== AICAR-P ==

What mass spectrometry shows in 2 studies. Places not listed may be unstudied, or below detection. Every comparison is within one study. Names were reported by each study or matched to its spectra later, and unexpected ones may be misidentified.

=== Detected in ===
  iPSC-derived forebrain neurons (Homo sapiens) | 1 study

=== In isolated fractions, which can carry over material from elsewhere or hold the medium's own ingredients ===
  lymphoblastoid cell lines, culture medium (Homo sapiens) | 1 study

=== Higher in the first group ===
  GalNAc-siChREBP vs GalNAc-siCtrl — liver of male obese-prone CD Sprague Dawley rats fed a high-fat/high-sucrose diet — 5.4× (n=4)

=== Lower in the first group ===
  Fragile X syndrome vs CRISPR-corrected isogenic control — iPSC-derived forebrain excitatory neurons differentiated in culture for 4 weeks — 2.9× (n=5)